Title: LYS20 (Homocitrate synthase, cytosolic isozyme), Saccharomyces cerevisiae

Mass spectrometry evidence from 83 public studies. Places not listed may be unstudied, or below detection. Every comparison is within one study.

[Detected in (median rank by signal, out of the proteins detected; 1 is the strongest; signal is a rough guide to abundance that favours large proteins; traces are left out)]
- cultured cells: #410 of 3000 (75 studies, middle half 250 to 820)
- meiotic cells: #530 of 2600 (1 study)
- colonies: #1500 of 2500 (1 study)

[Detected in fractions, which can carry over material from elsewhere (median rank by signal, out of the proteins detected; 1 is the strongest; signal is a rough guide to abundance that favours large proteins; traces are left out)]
- cultured cells, soluble fraction: #220 of 1700 (2 studies, 130 to 310)
- cultured cells, insoluble fraction: #420 of 3200 (2 studies, 310 to 520)
- cultured cells, 78,000 g pellet: #430 of 2800 (1 study)
- cultured cells, cytosol: #440 of 2600 (1 study)
- cultured cells, 24,000 g pellet: #590 of 3400 (1 study)
- cultured cells, crude membranes: #620 of 3500 (1 study)
- cultured cells, carbonate-washed membranes: #620 of 2900 (1 study)
- cultured cells, 12,000 g pellet: #740 of 3600 (1 study)
- cultured cells, 3,000 g pellet: #820 of 3900 (1 study)
- cultured cells, 1,000 g pellet: #840 of 3900 (1 study)
- cultured cells, 6,000 g pellet: #910 of 4000 (1 study)

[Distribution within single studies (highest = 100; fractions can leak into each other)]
- fractions of cultured cells: carbonate-washed membranes 100, crude membranes 93, whole 76, ER membranes, Rtn1 immunoisolation 46

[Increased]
- ymr1∆ inp53∆ mutant Saccharomyces cerevisiae cells; tryptophan-lacking vs tryptophan-containing medium, both in hydroxyurea: 1.6-fold (n=3)
- Saccharomyces cerevisiae cells; Hsf1 depletion with Msn2/Msn4 deletion vs wild type, at 37 °C for 60 min: 2.3-fold (n=3)
- Saccharomyces cerevisiae cells; 2 h recovery vs YPE growth, wild type: 1.7-fold (n=3)
- exponentially growing Saccharomyces cerevisiae W303 cells in YEPD medium at 25 °C; ubc4 deletion vs wild type: 1.5-fold (n=3)
- clarified lysate of Saccharomyces cerevisiae BY4742 cells from log-phase culture; desiccated and rehydrated soluble fraction vs total lysate: 1.5-fold (n=3)
- Saccharomyces cerevisiae cells; gid9 deletion vs wild type, both on ethanol: 1.6-fold (n=4)

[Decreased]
- wild-type Saccharomyces cerevisiae cells grown in SCD medium; tunicamycin (4 h) vs untreated: 2.5-fold (n=4)
- wild-type Saccharomyces cerevisiae cells grown in SCD medium; tunicamycin (4 h) vs untreated, in rpn4 deletion cells: 1.7-fold (n=4)
- Saccharomyces cerevisiae chemostat cultures at dilution rate 0.2 per hour; nitrogen limitation (C/N 30) vs carbon limitation: 1.8-fold (n=2)
- Saccharomyces cerevisiae chemostat cultures at dilution rate 0.2 per hour; nitrogen limitation (C/N 50) vs carbon limitation: 2-fold (n=2)
- Saccharomyces cerevisiae chemostat cultures at dilution rate 0.2 per hour; nitrogen limitation (C/N 115) vs carbon limitation: 1.9-fold (n=2)
- Saccharomyces cerevisiae cells; 37 °C for 60 min vs 25 °C, wild type: 2.5-fold (n=3)
- diploid SK1 budding yeast cells; 5 h vs 0 h in sporulation medium: 1.8-fold (n=3)
- diploid SK1 budding yeast cells; 10 h vs 0 h in sporulation medium: 2.7-fold (n=3)
- Saccharomyces cerevisiae BY4741 yeast cells; spe1 deletion vs wild type, both under 6 h nitrogen starvation: 1.9-fold (n=4)
- whole-cell homogenate of Saccharomyces cerevisiae (strain SSY122) cells grown in SCD medium; 2 ug/ml tunicamycin (3 h) vs untreated: 2.1-fold (n=3)
- Saccharomyces cerevisiae cells; ethanol vs glucose as carbon source, wild type: 1.9-fold (n=4)
- whole cells of Saccharomyces cerevisiae strain BY4741; oleate vs glucose as carbon source: 2.7-fold (n=4)
- mitochondria isolated from Saccharomyces cerevisiae YPH499 cells; 37 °C vs 23 °C in wild type: 1.8-fold (n=4)

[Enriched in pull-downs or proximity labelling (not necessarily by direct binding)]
- anti-ALFA pull-downs from Saccharomyces cerevisiae cells; ALFA-tagged Lcb1 lacking transmembrane helix 1 pull-down vs untagged control pull-down: 2.2-fold (n=3)

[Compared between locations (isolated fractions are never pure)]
- high-speed sedimentation fractions of cross-linked lysate of Saccharomyces cerevisiae cells expressing Myc-tagged Tpk3; pellet vs supernatant fraction, unstressed: 2.3-fold higher (n=3)

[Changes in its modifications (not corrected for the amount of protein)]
- S401 phosphorylation (P48570): Saccharomyces cerevisiae BY4741 cells; starvation vs exponential growth: 4.1-fold lower (n=2)
- S410 phosphorylation (P48570): Saccharomyces cerevisiae BY4741 cells; starvation vs exponential growth: 1.7-fold lower (n=2)
- T396 phosphorylation (P48570): Saccharomyces cerevisiae cells grown in synthetic dextrose complete medium; rim15 deletion vs wild type, both treated with rapamycin for 1 h: 5.3-fold lower (n=3)
- T396 phosphorylation (P48570): Saccharomyces cerevisiae cells grown in SD medium; 8 days of starvation vs exponential growth, both untreated: 1.8-fold higher (n=3)